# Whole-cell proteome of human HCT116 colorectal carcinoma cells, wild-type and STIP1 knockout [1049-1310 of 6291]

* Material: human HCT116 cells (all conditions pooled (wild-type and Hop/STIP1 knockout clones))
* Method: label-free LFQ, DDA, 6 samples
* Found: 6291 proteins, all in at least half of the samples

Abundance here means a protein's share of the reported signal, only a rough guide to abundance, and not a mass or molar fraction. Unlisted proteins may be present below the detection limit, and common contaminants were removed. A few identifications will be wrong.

Gene	Description	Abundance (ppm)
PCBD1	Pterin-4-alpha-carbinolamine dehydratase	170
OGA	Protein O-GlcNAcase	170
EPHX1	Epoxide hydrolase 1	170
HECTD1	E3 ubiquitin-protein ligase HECTD1	170
OSBPL8	Oxysterol-binding protein-related protein 8	170
PLOD1	Procollagen-lysine,2-oxoglutarate 5-dioxygenase 1	170
PDLIM1	PDZ and LIM domain protein 1	170
PMPCB	Mitochondrial-processing peptidase subunit beta	170
PYCR2	Pyrroline-5-carboxylate reductase 2	170
CHCHD3	MICOS complex subunit MIC19	170
FECH	Ferrochelatase, mitochondrial	170
SYMPK	Symplekin	170
PLS1	Plastin-1	170
BCAS2	Pre-mRNA-splicing factor SPF27	170
APEH	Acylamino-acid-releasing enzyme	170
RBM8A	RNA-binding protein 8A	170
DECR1	2,4-dienoyl-CoA reductase [(3E)-enoyl-CoA-producing], mitochondrial	170
LUC7L3	Luc7-like protein 3	160
SEC13	Protein SEC13 homolog	160
IDH2	Isocitrate dehydrogenase [NADP], mitochondrial	160
HNRNPH2	Heterogeneous nuclear ribonucleoprotein H2	160
PRPS1	Ribose-phosphate pyrophosphokinase 1	160
DNAJB11	DnaJ homolog subfamily B member 11	160
CRIP1	Cysteine-rich protein 1	160
DNTTIP2	Deoxynucleotidyltransferase terminal-interacting protein 2	160
PUM3	Pumilio homolog 3	160
CTBP1	C-terminal-binding protein 1	160
DYNLL2	Dynein light chain 2, cytoplasmic	160
AHCTF1	Protein ELYS	160
AIMP2	Aminoacyl tRNA synthase complex-interacting multifunctional protein 2	160
PPAT	Amidophosphoribosyltransferase	160
ILVBL	2-hydroxyacyl-CoA lyase 2	160
GAA	Lysosomal alpha-glucosidase	160
EMD	Emerin	160
STAT1	Signal transducer and activator of transcription 1-alpha/beta	160
MMS19	MMS19 nucleotide excision repair protein homolog	160
LARP1	La-related protein 1	160
SARS1	Serine--tRNA ligase, cytoplasmic	160
SART3	Spliceosome associated factor 3, U4/U6 recycling protein	160
SEC23A	Protein transport protein Sec23A	160
ETHE1	Persulfide dioxygenase ETHE1, mitochondrial	160
RAE1	mRNA export factor RAE1	160
RBM10	RNA-binding protein 10	160
EHD4	EH domain-containing protein 4	160
RNPEP	Aminopeptidase B	160
POP1	Ribonucleases P/MRP protein subunit POP1	160
RALY	RNA-binding protein Raly	160
UQCRH/UQCRHL	Cytochrome b-c1 complex subunit 6, mitochondrial	160
PITPNB	Phosphatidylinositol transfer protein beta isoform	160
RDX	Radixin	160
ZC3H14	Zinc finger CCCH domain-containing protein 14	160
MRPS22	Small ribosomal subunit protein mS22	160
EIF2A	Eukaryotic translation initiation factor 2A	160
PTPN11	Tyrosine-protein phosphatase non-receptor type 11	160
UBE2M	NEDD8-conjugating enzyme Ubc12	160
ADSS2	Adenylosuccinate synthetase isozyme 2	160
DAZAP1	DAZ-associated protein 1	150
RPL29	Large ribosomal subunit protein eL29	150
TBRG4	FAST kinase domain-containing protein 4	150
TRIP12	E3 ubiquitin-protein ligase TRIP12	150
DDX54	ATP-dependent RNA helicase DDX54	150
ETF1	Eukaryotic peptide chain release factor subunit 1	150
THOP1	Thimet oligopeptidase	150
SART1	U4/U6.U5 tri-snRNP-associated protein 1	150
HLA-B	HLA class I histocompatibility antigen, B alpha chain	150
CLPX	ATP-dependent clpX-like chaperone, mitochondrial	150
NFKB2	Nuclear factor NF-kappa-B p100 subunit	150
AIFM1	Apoptosis-inducing factor 1, mitochondrial	150
DPY30	Protein dpy-30 homolog	150
CORO1C	Coronin-1C	150
PSMA4	Proteasome subunit alpha type-4	150
PFDN6	Prefoldin subunit 6	150
RPL38	Large ribosomal subunit protein eL38	150
AKR7A2	Aflatoxin B1 aldehyde reductase member 2	150
UQCRB	Cytochrome b-c1 complex subunit 7	150
UBE2O	(E3-independent) E2 ubiquitin-conjugating enzyme	150
ACACA	Acetyl-CoA carboxylase 1	150
SAR1A	Small COPII coat GTPase SAR1A	150
ELOB	Elongin-B	150
RPL22	Large ribosomal subunit protein eL22	150
SF3B5	Splicing factor 3B subunit 5	150
PDXDC1	Pyridoxal-dependent decarboxylase domain-containing protein 1	150
GET3	ATPase GET3	150
EIF3M	Eukaryotic translation initiation factor 3 subunit M	150
MAP2K2	Dual specificity mitogen-activated protein kinase kinase 2	150
MAPK1	Mitogen-activated protein kinase 1	150
DPYSL3	Dihydropyrimidinase-related protein 3	150
ARPC1B	Actin-related protein 2/3 complex subunit 1B	150
SRI	Sorcin	150
ESRP1	Epithelial splicing regulatory protein 1	150
SRP9	Signal recognition particle 9 kDa protein	150
PNPO	Pyridoxine-5'-phosphate oxidase	150
IRF2BPL	Probable E3 ubiquitin-protein ligase IRF2BPL	150
CUL4B	Cullin-4B	150
KRR1	KRR1 small subunit processome component homolog	150
PDAP1	28 kDa heat- and acid-stable phosphoprotein	150
RO60	RNA-binding protein RO60	150
CMPK1	UMP-CMP kinase	150
SRSF10	Serine/arginine-rich splicing factor 10	150
RHOG	Rho-related GTP-binding protein RhoG	150
POLRMT	DNA-directed RNA polymerase, mitochondrial	150
DYNC1LI1	Cytoplasmic dynein 1 light intermediate chain 1	150
FKBP1A	Peptidyl-prolyl cis-trans isomerase FKBP1A	150
BZW2	eIF5-mimic protein 1	150
MRPS27	Small ribosomal subunit protein mS27	150
SERPINB1	Leukocyte elastase inhibitor	150
NCBP1	Nuclear cap-binding protein subunit 1	150
OTUB1	Ubiquitin thioesterase OTUB1	150
RPL28	Large ribosomal subunit protein eL28	150
GNAI2	Guanine nucleotide-binding protein G(i) subunit alpha-2	150
ROCK2	Rho-associated protein kinase 2	140
CAV1	Caveolin-1	140
GDI1	Rab GDP dissociation inhibitor alpha	140
DCTN1	Dynactin subunit 1	140
EPS8L2	Epidermal growth factor receptor kinase substrate 8-like protein 2	140
NCAPD2	Condensin complex subunit 1	140
ACTR1A	Alpha-centractin	140
SMNDC1	Survival of motor neuron-related-splicing factor 30	140
NOC4L	Nucleolar complex protein 4 homolog	140
ANXA7	Annexin A7	140
TXNDC17	Thioredoxin domain-containing protein 17	140
OPA1	Dynamin-like GTPase OPA1, mitochondrial	140
FIP1L1	Pre-mRNA 3'-end-processing factor FIP1	140
PDHA1	Pyruvate dehydrogenase E1 component subunit alpha, somatic form, mitochondrial	140
RPL35	Large ribosomal subunit protein uL29	140
GALE	UDP-glucose 4-epimerase	140
RAP1GDS1	Rap1 GTPase-GDP dissociation stimulator 1	140
DDX52	Probable ATP-dependent RNA helicase DDX52	140
ATL3	Atlastin-3	140
RAB2A	Ras-related protein Rab-2A	140
CROCC	Rootletin	140
PPP1R12A	Protein phosphatase 1 regulatory subunit 12A	140
LGALS3BP	Galectin-3-binding protein	140
SUN1	SUN domain-containing protein 1	140
PCM1	Pericentriolar material 1 protein	140
COLGALT1	Procollagen galactosyltransferase 1	140
SLC25A24	Mitochondrial adenyl nucleotide antiporter SLC25A24	140
GRWD1	Glutamate-rich WD repeat-containing protein 1	140
TOR1AIP1	Torsin-1A-interacting protein 1	140
ARPC3	Actin-related protein 2/3 complex subunit 3	140
SLC16A3	Monocarboxylate transporter 4	140
NOL6	Nucleolar protein 6	140
SEC24C	Protein transport protein Sec24C	140
EIF4E	Eukaryotic translation initiation factor 4E	140
COPS4	COP9 signalosome complex subunit 4	140
AGL	Glycogen debranching enzyme	140
NOC3L	Nucleolar complex protein 3 homolog	140
TSFM	Elongation factor Ts, mitochondrial	140
TRIP10	Cdc42-interacting protein 4	140
UBA2	SUMO-activating enzyme subunit 2	140
NIFK	MKI67 FHA domain-interacting nucleolar phosphoprotein	140
HIBCH	3-hydroxyisobutyryl-CoA hydrolase, mitochondrial	140
PRPF3	U4/U6 small nuclear ribonucleoprotein Prp3	140
VDAC3	Non-selective voltage-gated ion channel VDAC3	140
COPE	Coatomer subunit epsilon	140
STK24	Serine/threonine-protein kinase 24	140
SURF4	Surfeit locus protein 4	140
PSMD14	26S proteasome non-ATPase regulatory subunit 14	140
ACP1	Low molecular weight phosphotyrosine protein phosphatase	140
EXOSC10	Exosome complex component 10	140
SHTN1	Shootin-1	140
POLDIP3	Polymerase delta-interacting protein 3	140
MTA1	Metastasis-associated protein MTA1	140
SGTA	Small glutamine-rich tetratricopeptide repeat-containing protein alpha	140
PTCD3	Small ribosomal subunit protein mS39	140
PSMB5	Proteasome subunit beta type-5	130
CPT1A	Carnitine O-palmitoyltransferase 1, liver isoform	130
SNRNP40	U5 small nuclear ribonucleoprotein 40 kDa protein	130
DDX20	Probable ATP-dependent RNA helicase DDX20	130
COPS8	COP9 signalosome complex subunit 8	130
NUP62	Nuclear pore glycoprotein p62	130
MRPS31	Small ribosomal subunit protein mS31	130
FBXO2	F-box only protein 2	130
HIBADH	3-hydroxyisobutyrate dehydrogenase, mitochondrial	130
SUMF2	Inactive C-alpha-formylglycine-generating enzyme 2	130
TFG	Protein TFG	130
PGAM5	Serine/threonine-protein phosphatase PGAM5, mitochondrial	130
CAPZA2	F-actin-capping protein subunit alpha-2	130
OSBP	Oxysterol-binding protein 1	130
CUL3	Cullin-3	130
LAMTOR5	Ragulator complex protein LAMTOR5	130
AK1	Adenylate kinase isoenzyme 1	130
ANP32E	Acidic leucine-rich nuclear phosphoprotein 32 family member E	130
RPL30	Large ribosomal subunit protein eL30	130
AATF	Protein AATF	130
WDR12	Ribosome biogenesis protein WDR12	130
PPIH	Peptidyl-prolyl cis-trans isomerase H	130
MRPL50	Large ribosomal subunit protein mL50	130
HSD17B12	Very-long-chain 3-oxoacyl-CoA reductase	130
AK4	Adenylate kinase 4, mitochondrial	130
UFD1	Ubiquitin recognition factor in ER-associated degradation protein 1	130
ACAD9	Complex I assembly factor ACAD9, mitochondrial	130
DFFA	DNA fragmentation factor subunit alpha	130
EHD2	EH domain-containing protein 2	130
TKFC	Triokinase/FMN cyclase	130
MPRIP	Myosin phosphatase Rho-interacting protein	130
UTP18	U3 small nucleolar RNA-associated protein 18 homolog	130
RFC5	Replication factor C subunit 5	130
MRPL37	Large ribosomal subunit protein mL37	130
NUCB1	Nucleobindin-1	130
NDUFA9	NADH dehydrogenase [ubiquinone] 1 alpha subcomplex subunit 9, mitochondrial	130
PDLIM7	PDZ and LIM domain protein 7	130
VAPB	Vesicle-associated membrane protein-associated protein B/C	130
DNAJA3	DnaJ homolog subfamily A member 3, mitochondrial	130
FHL2	Four and a half LIM domains protein 2	130
NCAPH	Condensin complex subunit 2	130
CYFIP1	Cytoplasmic FMR1-interacting protein 1	130
SRSF11	Serine/arginine-rich splicing factor 11	130
TP53BP1	TP53-binding protein 1	130
NDUFA8	NADH dehydrogenase [ubiquinone] 1 alpha subcomplex subunit 8	130
GSS	Glutathione synthetase	130
GFM1	Elongation factor G, mitochondrial	130
PSMB4	Proteasome subunit beta type-4	130
YLPM1	YLP motif-containing protein 1	130
DPP3	Dipeptidyl peptidase 3	130
MYO1B	Unconventional myosin-Ib	130
SRPRA	Signal recognition particle receptor subunit alpha	130
BLMH	Bleomycin hydrolase	130
AIP	AH receptor-interacting protein	130
BYSL	Bystin	130
CLINT1	Clathrin interactor 1	130
DBNL	Drebrin-like protein	130
NDUFS2	NADH dehydrogenase [ubiquinone] iron-sulfur protein 2, mitochondrial	130
PBK	Lymphokine-activated killer T-cell-originated protein kinase	130
GNL1	Guanine nucleotide-binding protein-like 1	130
WDR77	Methylosome protein WDR77	130
HEXIM1	Protein HEXIM1	130
ZNF638	Zinc finger protein 638	130
SMC2	Structural maintenance of chromosomes protein 2	130
TMED2	Transmembrane emp24 domain-containing protein 2	130
NRDC	Nardilysin	130
BAIAP2	BAR/IMD domain-containing adapter protein 2	130
PTCD1	Pentatricopeptide repeat-containing protein 1, mitochondrial	130
ARPC2	Actin-related protein 2/3 complex subunit 2	130
NMD3	60S ribosomal export protein NMD3	130
CTR9	RNA polymerase-associated protein CTR9 homolog	130
TPP1	Tripeptidyl-peptidase 1	130
LYPLA1	Acyl-protein thioesterase 1	120
LRRFIP1	Leucine-rich repeat flightless-interacting protein 1	120
LSM4	U6 snRNA-associated Sm-like protein LSm4	120
CYRIB	CYFIP-related Rac1 interactor B	120
NAA10	N-alpha-acetyltransferase 10	120
ADGRE5	Adhesion G protein-coupled receptor E5	120
LASP1	LIM and SH3 domain protein 1	120
SLC7A5	Large neutral amino acids transporter small subunit 1	120
CRYZ	Quinone oxidoreductase	120
PLPBP	Pyridoxal phosphate homeostasis protein	120
PICALM	Phosphatidylinositol-binding clathrin assembly protein	120
CCAR1	Cell division cycle and apoptosis regulator protein 1	120
GPX1	Glutathione peroxidase 1	120
HMBS	Porphobilinogen deaminase	120
ADAM10	Disintegrin and metalloproteinase domain-containing protein 10	120
CAST	Calpastatin	120
MRPL15	Large ribosomal subunit protein uL15m	120
VASP	Vasodilator-stimulated phosphoprotein	120
SUPT5H	Transcription elongation factor SPT5	120
MRPS7	Small ribosomal subunit protein uS7m	120
MOGS	Mannosyl-oligosaccharide glucosidase	120
AP3B1	AP-3 complex subunit beta-1	120
RNF20	E3 ubiquitin-protein ligase BRE1A	120
RFC3	Replication factor C subunit 3	120
CD109	CD109 antigen	120